== HTH OST-type domain-containing protein (lotr-1) in Caenorhabditis elegans ==

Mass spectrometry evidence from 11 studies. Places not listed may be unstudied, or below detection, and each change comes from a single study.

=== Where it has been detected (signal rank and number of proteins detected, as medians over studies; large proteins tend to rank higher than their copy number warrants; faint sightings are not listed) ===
  whole animal — #1800 of 5500 (2 studies, 1400 to 2300)
  gonad — #1400 of 2500 (1 study)
  embryo — #1300 of 1900 (1 study)
  whole organism — #2400 of 4300 (4 studies, 1500 to 2900)

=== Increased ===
  single whole adult Caenorhabditis elegans worms | adult day 10 vs adult day 1 | 1.5x (n=10)

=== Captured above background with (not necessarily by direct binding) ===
  anti-GFP pull-downs from embryos of Caenorhabditis elegans | MEG-1::GFP pull-down vs untagged N2 control | 3.6x (n=2)
  TurboID proximity-labelling pull-downs from adult Caenorhabditis elegans | TurboID::PRG-1 pull-down vs TurboID::PIE-1 3'UTR control | 6.5x (n=3)
  oligo(dT) pull-downs from young adult vhl-1(ok161) mutant Caenorhabditis elegans worms | UV-crosslinked vs non-crosslinked oligo(dT) capture, vhl-1(ok161) mutant | quantified only in vhl-1 crosslinked (n=2)

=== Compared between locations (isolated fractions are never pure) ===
  Caenorhabditis elegans | gonad vs intestine, tissue pooled from five worms | quantified only in gonad, 5 worms (n=4)